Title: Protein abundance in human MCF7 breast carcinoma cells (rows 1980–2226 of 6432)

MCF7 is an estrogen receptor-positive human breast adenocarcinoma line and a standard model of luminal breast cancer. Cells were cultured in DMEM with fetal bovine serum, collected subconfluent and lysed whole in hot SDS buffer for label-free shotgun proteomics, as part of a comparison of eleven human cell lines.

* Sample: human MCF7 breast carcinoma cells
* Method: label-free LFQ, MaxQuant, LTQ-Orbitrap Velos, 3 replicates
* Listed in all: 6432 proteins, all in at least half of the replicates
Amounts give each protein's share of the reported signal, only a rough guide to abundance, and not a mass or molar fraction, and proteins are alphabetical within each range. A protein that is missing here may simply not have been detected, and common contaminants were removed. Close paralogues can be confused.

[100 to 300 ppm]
{"Gene": "ABCC1", "Description": "Multidrug resistance-associated protein 1"}
{"Gene": "ACBD3", "Description": "Golgi resident protein GCP60"}
{"Gene": "ALDH9A1", "Description": "4-trimethylaminobutyraldehyde dehydrogenase"}
{"Gene": "ANAPC1", "Description": "Anaphase-promoting complex subunit 1"}
{"Gene": "ATP2B4", "Description": "Plasma membrane calcium-transporting ATPase 4"}
{"Gene": "BPHL", "Description": "Serine hydrolase BPHL"}
{"Gene": "CCDC124", "Description": "Coiled-coil domain-containing protein 124"}
{"Gene": "CDC45", "Description": "Cell division control protein 45 homolog"}
{"Gene": "DICER1", "Description": "Endoribonuclease Dicer"}
{"Gene": "EIF1AY", "Description": "Eukaryotic translation initiation factor 1A, Y-chromosomal"}
{"Gene": "FUCA2", "Description": "Plasma alpha-L-fucosidase"}
{"Gene": "GCLC", "Description": "Glutamate--cysteine ligase catalytic subunit"}
{"Gene": "GOLGA3", "Description": "Golgin subfamily A member 3"}
{"Gene": "HNRNPLL", "Description": "Heterogeneous nuclear ribonucleoprotein L-like"}
{"Gene": "IAH1", "Description": "Isoamyl acetate-hydrolyzing esterase 1 homolog"}
{"Gene": "LIG1", "Description": "DNA ligase 1"}
{"Gene": "LONP1", "Description": "Lon protease homolog, mitochondrial"}
{"Gene": "LYAR", "Description": "Cell growth-regulating nucleolar protein"}
{"Gene": "MRE11", "Description": "Double-strand break repair protein MRE11"}
{"Gene": "MTX2", "Description": "Metaxin-2"}
{"Gene": "NDUFA13", "Description": "NADH dehydrogenase [ubiquinone] 1 alpha subcomplex subunit 13"}
{"Gene": "NELFCD", "Description": "Negative elongation factor C/D"}
{"Gene": "NUP54", "Description": "Nucleoporin p54"}
{"Gene": "PDHB", "Description": "Pyruvate dehydrogenase E1 component subunit beta, mitochondrial"}
{"Gene": "PEPD", "Description": "Xaa-Pro dipeptidase"}
{"Gene": "PITPNA", "Description": "Phosphatidylinositol transfer protein alpha isoform"}
{"Gene": "POLG", "Description": "DNA polymerase subunit gamma-1"}
{"Gene": "PPP6C", "Description": "Serine/threonine-protein phosphatase 6 catalytic subunit"}
{"Gene": "RAB22A", "Description": "Ras-related protein Rab-22A"}
{"Gene": "RER1", "Description": "Protein RER1"}
{"Gene": "RHOG", "Description": "Rho-related GTP-binding protein RhoG"}
{"Gene": "RING1", "Description": "E3 ubiquitin-protein ligase RING1"}
{"Gene": "SCARB1", "Description": "Scavenger receptor class B member 1"}
{"Gene": "SDSL", "Description": "Serine dehydratase-like"}
{"Gene": "SEC61A1", "Description": "Protein transport protein Sec61 subunit alpha isoform 1"}
{"Gene": "SLC25A15", "Description": "Mitochondrial ornithine transporter 1"}
{"Gene": "SMAD2", "Description": "Mothers against decapentaplegic homolog 2"}
{"Gene": "TFIP11", "Description": "Tuftelin-interacting protein 11"}
{"Gene": "TIMM23B/TIMM23", "Description": "Mitochondrial import inner membrane translocase subunit Tim23B"}
{"Gene": "TRIP11", "Description": "Thyroid receptor-interacting protein 11"}
{"Gene": "TTC4", "Description": "Tetratricopeptide repeat protein 4"}
{"Gene": "TUBB4A", "Description": "Tubulin beta-4A chain"}
{"Gene": "UBE3A", "Description": "Ubiquitin-protein ligase E3A"}
{"Gene": "UNC45A", "Description": "Protein unc-45 homolog A"}
{"Gene": "YKT6", "Description": "Synaptobrevin homolog YKT6"}

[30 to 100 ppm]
{"Gene": "AAMP", "Protein": "Angio-associated migratory cell protein"}
{"Gene": "ACSL1", "Protein": "Long-chain-fatty-acid--CoA ligase 1"}
{"Gene": "ACTR1A", "Protein": "Alpha-centractin"}
{"Gene": "AGL", "Protein": "Glycogen debranching enzyme"}
{"Gene": "AKAP9", "Protein": "A-kinase anchor protein 9"}
{"Gene": "AP4B1", "Protein": "AP-4 complex subunit beta-1"}
{"Gene": "ARAP1", "Protein": "Arf-GAP with Rho-GAP domain, ANK repeat and PH domain-containing protein 1"}
{"Gene": "ARID1A", "Protein": "AT-rich interactive domain-containing protein 1A"}
{"Gene": "ARIH1", "Protein": "E3 ubiquitin-protein ligase ARIH1"}
{"Gene": "ARL6IP1", "Protein": "ADP-ribosylation factor-like protein 6-interacting protein 1"}
{"Gene": "ARL6IP5", "Protein": "PRA1 family protein 3"}
{"Gene": "ASL", "Protein": "Argininosuccinate lyase"}
{"Gene": "ATP5MJ", "Protein": "ATP synthase F(0) complex subunit j, mitochondrial"}
{"Gene": "BCL2L13", "Protein": "Bcl-2-like protein 13"}
{"Gene": "BID", "Protein": "BH3-interacting domain death agonist"}
{"Gene": "BIRC6", "Protein": "Dual E2 ubiquitin-conjugating enzyme/E3 ubiquitin-protein ligase BIRC6"}
{"Gene": "CAP2", "Protein": "Adenylyl cyclase-associated protein 2"}
{"Gene": "CDC16", "Protein": "Cell division cycle protein 16 homolog"}
{"Gene": "CDC23", "Protein": "Cell division cycle protein 23 homolog"}
{"Gene": "CDC40", "Protein": "Pre-mRNA-processing factor 17"}
{"Gene": "CDC42BPA", "Protein": "Serine/threonine-protein kinase MRCK alpha"}
{"Gene": "CDK5RAP3", "Protein": "CDK5 regulatory subunit-associated protein 3"}
{"Gene": "CELSR1", "Protein": "Cadherin EGF LAG seven-pass G-type receptor 1"}
{"Gene": "CEP44", "Protein": "Centrosomal protein of 44 kDa"}
{"Gene": "CHERP", "Protein": "Calcium homeostasis endoplasmic reticulum protein"}
{"Gene": "CIP2A", "Protein": "Protein CIP2A"}
{"Gene": "CLCC1", "Protein": "Chloride channel CLIC-like protein 1"}
{"Gene": "CLPP", "Protein": "ATP-dependent Clp protease proteolytic subunit, mitochondrial"}
{"Gene": "CNPY3", "Protein": "Protein canopy homolog 3"}
{"Gene": "COASY", "Protein": "Bifunctional coenzyme A synthase"}
{"Gene": "COMMD3", "Protein": "COMM domain-containing protein 3"}
{"Gene": "COMMD8", "Protein": "COMM domain-containing protein 8"}
{"Gene": "CUX1", "Protein": "Homeobox protein cut-like 1"}
{"Gene": "CYP20A1", "Protein": "Cytochrome P450 20A1"}
{"Gene": "DAGLB", "Protein": "Diacylglycerol lipase-beta"}
{"Gene": "DDRGK1", "Protein": "DDRGK domain-containing protein 1"}
{"Gene": "DDX10", "Protein": "Probable ATP-dependent RNA helicase DDX10"}
{"Gene": "DDX43", "Protein": "Probable ATP-dependent RNA helicase DDX43"}
{"Gene": "DDX56", "Protein": "Probable ATP-dependent RNA helicase DDX56"}
{"Gene": "DHX8", "Protein": "ATP-dependent RNA helicase DHX8"}
{"Gene": "DIS3L2", "Protein": "DIS3-like exonuclease 2"}
{"Gene": "DLST", "Protein": "Dihydrolipoyllysine-residue succinyltransferase component of 2-oxoglutarate dehydrogenase complex, mitochondrial"}
{"Gene": "DNAJC10", "Protein": "DnaJ homolog subfamily C member 10"}
{"Gene": "DTYMK", "Protein": "Thymidylate kinase"}
{"Gene": "ECI2", "Protein": "Enoyl-CoA delta isomerase 2"}
{"Gene": "EEA1", "Protein": "Early endosome antigen 1"}
{"Gene": "EED", "Protein": "Polycomb protein EED"}
{"Gene": "EMC8", "Protein": "ER membrane protein complex subunit 8"}
{"Gene": "ERLEC1", "Protein": "Endoplasmic reticulum lectin 1"}
{"Gene": "ESF1", "Protein": "ESF1 homolog"}
{"Gene": "ETFDH", "Protein": "Electron transfer flavoprotein-ubiquinone oxidoreductase, mitochondrial"}
{"Gene": "EXD2", "Protein": "Exonuclease 3'-5' domain-containing protein 2"}
{"Gene": "EXOC2", "Protein": "Exocyst complex component 2"}
{"Gene": "FNBP1", "Protein": "Formin-binding protein 1"}
{"Gene": "FSCN1", "Protein": "Fascin"}
{"Gene": "GABARAPL2", "Protein": "Gamma-aminobutyric acid receptor-associated protein-like 2"}
{"Gene": "GALNT2", "Protein": "Polypeptide N-acetylgalactosaminyltransferase 2"}
{"Gene": "GBA1", "Protein": "Lysosomal acid glucosylceramidase"}
{"Gene": "GCSH", "Protein": "Glycine cleavage system H protein, mitochondrial"}
{"Gene": "GLA", "Protein": "Alpha-galactosidase A"}
{"Gene": "GLTP", "Protein": "Glycolipid transfer protein"}
{"Gene": "GOLPH3", "Protein": "Golgi phosphoprotein 3"}
{"Gene": "GOLT1B", "Protein": "Vesicle transport protein GOT1B"}
{"Gene": "GTF2E2", "Protein": "Transcription initiation factor IIE subunit beta"}
{"Gene": "GTF2F1", "Protein": "General transcription factor IIF subunit 1"}
{"Gene": "HAGH", "Protein": "Hydroxyacylglutathione hydrolase, mitochondrial"}
{"Gene": "HCCS", "Protein": "Holocytochrome c-type synthase"}
{"Gene": "HEBP1", "Protein": "Heme-binding protein 1"}
{"Gene": "HEXIM1", "Protein": "Protein HEXIM1"}
{"Gene": "HP1BP3", "Protein": "Heterochromatin protein 1-binding protein 3"}
{"Gene": "IRF2BPL", "Protein": "Probable E3 ubiquitin-protein ligase IRF2BPL"}
{"Gene": "IST1", "Protein": "IST1 homolog"}
{"Gene": "IVD", "Protein": "Isovaleryl-CoA dehydrogenase, mitochondrial"}
{"Gene": "KIF2A", "Protein": "Kinesin-like protein KIF2A"}
{"Gene": "KIF4A", "Protein": "Chromosome-associated kinesin KIF4A"}
{"Gene": "KLHDC4", "Protein": "Kelch domain-containing protein 4"}
{"Gene": "KNOP1", "Protein": "Lysine-rich nucleolar protein 1"}
{"Gene": "KNTC1", "Protein": "Kinetochore-associated protein 1"}
{"Gene": "LACTB", "Protein": "Serine beta-lactamase-like protein LACTB, mitochondrial"}
{"Gene": "LIMA1", "Protein": "LIM domain and actin-binding protein 1"}
{"Gene": "LRRFIP1", "Protein": "Leucine-rich repeat flightless-interacting protein 1"}
{"Gene": "MAP1LC3B2/MAP1LC3B", "Protein": "Microtubule-associated protein 1 light chain 3 beta 2"}
{"Gene": "MAPKAPK2", "Protein": "MAP kinase-activated protein kinase 2"}
{"Gene": "MED14", "Protein": "Mediator of RNA polymerase II transcription subunit 14"}
{"Gene": "MFSD5", "Protein": "Molybdate-anion transporter"}
{"Gene": "MIPEP", "Protein": "Mitochondrial intermediate peptidase"}
{"Gene": "MLYCD", "Protein": "Malonyl-CoA decarboxylase, mitochondrial"}
{"Gene": "MMAB", "Protein": "Corrinoid adenosyltransferase MMAB"}
{"Gene": "MPG", "Protein": "DNA-3-methyladenine glycosylase"}
{"Gene": "MRPL4", "Protein": "Large ribosomal subunit protein uL4m"}
{"Gene": "MSI2", "Protein": "RNA-binding protein Musashi homolog 2"}
{"Gene": "MSRA", "Protein": "Mitochondrial peptide methionine sulfoxide reductase"}
{"Gene": "MTERF3", "Protein": "Transcription termination factor 3, mitochondrial"}
{"Gene": "MTOR", "Protein": "Serine/threonine-protein kinase mTOR"}
{"Gene": "MTX1", "Protein": "Metaxin-1"}
{"Gene": "MYBL2", "Protein": "Myb-related protein B"}
{"Gene": "NAP1L4", "Protein": "Nucleosome assembly protein 1-like 4"}
{"Gene": "NCAPG2", "Protein": "Condensin-2 complex subunit G2"}
{"Gene": "NDUFS7", "Protein": "NADH dehydrogenase [ubiquinone] iron-sulfur protein 7, mitochondrial"}
{"Gene": "NELFE", "Protein": "Negative elongation factor E"}
{"Gene": "NFKB1", "Protein": "Nuclear factor NF-kappa-B p105 subunit"}
{"Gene": "NMRAL1", "Protein": "NmrA-like family domain-containing protein 1"}
{"Gene": "NOA1", "Protein": "Nitric oxide-associated protein 1"}
{"Gene": "NOL3", "Protein": "Nucleolar protein 3"}
{"Gene": "NPTN", "Protein": "Neuroplastin"}
{"Gene": "NUDT16L1", "Protein": "Tudor-interacting repair regulator protein"}
{"Gene": "NUP50", "Protein": "Nuclear pore complex protein Nup50"}
{"Gene": "OCLN", "Protein": "Occludin"}
{"Gene": "PAPOLA", "Protein": "Poly(A) polymerase alpha"}
{"Gene": "PATJ", "Protein": "InaD-like protein"}
{"Gene": "PHKG2", "Protein": "Phosphorylase b kinase gamma catalytic chain, liver/testis isoform"}
{"Gene": "PKMYT1", "Protein": "Membrane-associated tyrosine- and threonine-specific cdc2-inhibitory kinase"}
{"Gene": "PLCB3", "Protein": "1-phosphatidylinositol 4,5-bisphosphate phosphodiesterase beta-3"}
{"Gene": "PNKD", "Protein": "Probable thioesterase PNKD"}
{"Gene": "POLD2", "Protein": "DNA polymerase delta subunit 2"}
{"Gene": "PPAN", "Protein": "Suppressor of SWI4 1 homolog"}
{"Gene": "PPAT", "Protein": "Amidophosphoribosyltransferase"}
{"Gene": "PPIL2", "Protein": "RING-type E3 ubiquitin-protein ligase PPIL2"}
{"Gene": "PPP4C", "Protein": "Serine/threonine-protein phosphatase 4 catalytic subunit"}
{"Gene": "PREB", "Protein": "Guanine nucleotide-exchange factor SEC12"}
{"Gene": "PRKAA1", "Protein": "5'-AMP-activated protein kinase catalytic subunit alpha-1"}
{"Gene": "PRP4K", "Protein": "Serine/threonine-protein kinase PRP4 homolog"}
{"Gene": "PRPF38A", "Protein": "Pre-mRNA-splicing factor 38A"}
{"Gene": "PRPF39", "Protein": "Pre-mRNA-processing factor 39"}
{"Gene": "PRXL2A", "Protein": "Peroxiredoxin-like 2A"}
{"Gene": "PSIP1", "Protein": "PC4 and SFRS1-interacting protein"}
{"Gene": "PSMF1", "Protein": "Proteasome inhibitor PI31 subunit"}
{"Gene": "PTGFRN", "Protein": "Prostaglandin F2 receptor negative regulator"}
{"Gene": "PTPN6", "Protein": "Tyrosine-protein phosphatase non-receptor type 6"}
{"Gene": "PURA", "Protein": "Transcriptional activator protein Pur-alpha"}
{"Gene": "RAB13", "Protein": "Ras-related protein Rab-13"}
{"Gene": "RAD21", "Protein": "Double-strand-break repair protein rad21 homolog"}
{"Gene": "RAP1GDS1", "Protein": "Rap1 GTPase-GDP dissociation stimulator 1"}
{"Gene": "RB1", "Protein": "Retinoblastoma-associated protein"}
{"Gene": "RBM19", "Protein": "Probable RNA-binding protein 19"}
{"Gene": "RCN2", "Protein": "Reticulocalbin-2"}
{"Gene": "RDH11", "Protein": "Retinol dehydrogenase 11"}
{"Gene": "RFC5", "Protein": "Replication factor C subunit 5"}
{"Gene": "RHPN2", "Protein": "Rhophilin-2"}
{"Gene": "RPL22L1", "Protein": "Ribosomal protein eL22-like"}
{"Gene": "RPS6KA1", "Protein": "Ribosomal protein S6 kinase alpha-1"}
{"Gene": "RRP1", "Protein": "Ribosomal RNA processing protein 1 homolog A"}
{"Gene": "RRP1B", "Protein": "Ribosomal RNA processing protein 1 homolog B"}
{"Gene": "RRP8", "Protein": "Ribosomal RNA-processing protein 8"}
{"Gene": "RSF1", "Protein": "Remodeling and spacing factor 1"}
{"Gene": "RSU1", "Protein": "Ras suppressor protein 1"}
{"Gene": "SACM1L", "Protein": "Phosphatidylinositol-3-phosphatase SAC1"}
{"Gene": "SDHB", "Protein": "Succinate dehydrogenase [ubiquinone] iron-sulfur subunit, mitochondrial"}
{"Gene": "SEC11A", "Protein": "Signal peptidase complex catalytic subunit SEC11A"}
{"Gene": "SEC24A", "Protein": "Protein transport protein Sec24A"}
{"Gene": "SEC24D", "Protein": "Protein transport protein Sec24D"}
{"Gene": "SEPTIN6", "Protein": "Septin-6"}
{"Gene": "SH3GLB1", "Protein": "Endophilin-B1"}
{"Gene": "SHCBP1", "Protein": "SHC SH2 domain-binding protein 1"}
{"Gene": "SHTN1", "Protein": "Shootin-1"}
{"Gene": "SLC12A2", "Protein": "Solute carrier family 12 member 2"}
{"Gene": "SLC16A1", "Protein": "Monocarboxylate transporter 1"}
{"Gene": "SLC25A29", "Protein": "Mitochondrial basic amino acids transporter"}
{"Gene": "SLC33A1", "Protein": "Acetyl-coenzyme A transporter 1"}
{"Gene": "SLC4A1AP", "Protein": "Kanadaptin"}
{"Gene": "SMARCB1", "Protein": "SWI/SNF-related matrix-associated actin-dependent regulator of chromatin subfamily B member 1"}
{"Gene": "SMARCE1", "Protein": "SWI/SNF-related matrix-associated actin-dependent regulator of chromatin subfamily E member 1"}
{"Gene": "SNRPA", "Protein": "U1 small nuclear ribonucleoprotein A"}
{"Gene": "STRN3", "Protein": "Striatin-3"}
{"Gene": "SUCLA2", "Protein": "Succinate--CoA ligase [ADP-forming] subunit beta, mitochondrial"}
{"Gene": "SUPT5H", "Protein": "Transcription elongation factor SPT5"}
{"Gene": "SYAP1", "Protein": "Synapse-associated protein 1"}
{"Gene": "TASOR", "Protein": "Protein TASOR"}
{"Gene": "TASOR2", "Protein": "Protein TASOR 2"}
{"Gene": "TFAP2C", "Protein": "Transcription factor AP-2 gamma"}
{"Gene": "TIA1", "Protein": "Cytotoxic granule associated RNA binding protein TIA1"}
{"Gene": "TIMM9", "Protein": "Mitochondrial import inner membrane translocase subunit Tim9"}
{"Gene": "TM9SF1", "Protein": "Transmembrane 9 superfamily member 1"}
{"Gene": "TMEM192", "Protein": "Transmembrane protein 192"}
{"Gene": "TMEM87A", "Protein": "Transmembrane protein 87A"}
{"Gene": "TMEM97", "Protein": "Sigma intracellular receptor 2"}
{"Gene": "TPT1", "Protein": "Translationally-controlled tumor protein"}
{"Gene": "TRA2B", "Protein": "Transformer-2 protein homolog beta"}
{"Gene": "TRMT1", "Protein": "tRNA (guanine(26)-N(2))-dimethyltransferase"}
{"Gene": "TSNAX", "Protein": "Translin-associated protein X"}
{"Gene": "TTF2", "Protein": "Transcription termination factor 2"}
{"Gene": "TWF1", "Protein": "Twinfilin-1"}
{"Gene": "TXNL4A", "Protein": "Thioredoxin-like protein 4A"}
{"Gene": "UBE4A", "Protein": "Ubiquitin conjugation factor E4 A"}
{"Gene": "UBL4A", "Protein": "Ubiquitin-like protein 4A"}
{"Gene": "UQCR10", "Protein": "Cytochrome b-c1 complex subunit 9"}
{"Gene": "USP8", "Protein": "Ubiquitin carboxyl-terminal hydrolase 8"}
{"Gene": "UTP6", "Protein": "U3 small nucleolar RNA-associated protein 6 homolog"}
{"Gene": "VAC14", "Protein": "Protein VAC14 homolog"}
{"Gene": "VCPIP1", "Protein": "Deubiquitinating protein VCPIP1"}
{"Gene": "VKORC1L1", "Protein": "Vitamin K epoxide reductase complex subunit 1-like protein 1"}
{"Gene": "VPS13C", "Protein": "Intermembrane lipid transfer protein VPS13C"}
{"Gene": "VPS16", "Protein": "Vacuolar protein sorting-associated protein 16 homolog"}
{"Gene": "VPS4B", "Protein": "Vacuolar protein sorting-associated protein 4B"}
{"Gene": "WDFY1", "Protein": "WD repeat and FYVE domain-containing protein 1"}
{"Gene": "XIAP", "Protein": "E3 ubiquitin-protein ligase XIAP"}
{"Gene": "YARS2", "Protein": "Tyrosine--tRNA ligase, mitochondrial"}
{"Gene": "ZFPL1", "Protein": "Zinc finger protein-like 1"}
{"Gene": "ZMYM3", "Protein": "Zinc finger MYM-type protein 3"}
{"Gene": "ZMYND8", "Protein": "MYND-type zinc finger-containing chromatin reader ZMYND8"}
{"Gene": "ZNRD2", "Protein": "Protein ZNRD2"}
{"Gene": "ZW10", "Protein": "Centromere/kinetochore protein zw10 homolog"}